yqgE (UPF0301 protein YqgE) in Escherichia coli

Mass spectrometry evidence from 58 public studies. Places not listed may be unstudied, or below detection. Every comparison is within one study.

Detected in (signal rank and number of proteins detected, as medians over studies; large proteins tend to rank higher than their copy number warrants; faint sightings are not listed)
  adhered cells	no. 110 of 950 (1 study)
  cultured cells (Escherichia coli with Escherichia virus T7)	no. 830 of 2700 (1 study)
  cultured cells	no. 850 of 1900 (47 studies, middle half 650 to 1100)
  biofilm	no. 1100 of 2100 (2 studies, 1100 to 1200)
  cultured cells (Escherichia coli with Escherichia phage hildybeyeler)	no. 1300 of 2400 (1 study)

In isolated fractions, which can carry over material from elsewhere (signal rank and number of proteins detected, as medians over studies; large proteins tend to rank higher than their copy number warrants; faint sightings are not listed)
  cultured cells, soluble fraction	no. 550 of 2100 (1 study)

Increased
  Escherichia coli K-12 MG1655 cells grown in Gutnick minimal medium and nitrogen-starved for 24 h; hfq deletion vs wild type: 1.4x (n=3)
  Escherichia coli ATCC 25922 grown to early stationary phase in Mueller-Hinton broth; nitroxoline-resistant mutant M7 vs wild type: 1.5x (n=4)
  Escherichia coli ATCC 25922 grown to early stationary phase in Mueller-Hinton broth; nitroxoline-resistant mutant M10 vs wild type: 4.6x (n=4)
  Escherichia coli BW25113 cells grown anaerobically in LB with nitrate; mnmA deletion vs wild type: 1.5x (n=3)
  engineered formatotrophic Escherichia coli K4 strains; evolved K4Me2 vs K4e parental strain: 2.1x (n=3)
  engineered E. coli strain MX203 cultures; 0.05 mM IPTG vs no IPTG, phaB plasmid: 1.7x (n=3)
  engineered E. coli strain MX203 cultures; 0.5 mM IPTG vs no IPTG, phaB plasmid: 1.6x (n=3)

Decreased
  Escherichia coli W3110 Δrha cells carrying a rhamnose-inducible expression vector, grown in LB; periplasmic hGH production (Hbp signal peptide) vs empty vector: quantified only in empty vector (n=3)
  Escherichia coli K-12 MG1655 cells grown in MOPS glucose minimal medium; aerobic vs anaerobic growth, wild type: 1.6x (n=3)

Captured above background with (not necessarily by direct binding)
  pull-downs from Escherichia coli MG1655 lysate with immobilized DXPS-ABP 1 adducts; DXPS-ABP 1 adduct pull-down vs biotin control: 8.3x (n=3, technical repeats)

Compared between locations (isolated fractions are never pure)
  Escherichia coli cultured cells; outer membrane vesicles vs parent whole bacteria: 23x higher (n=3)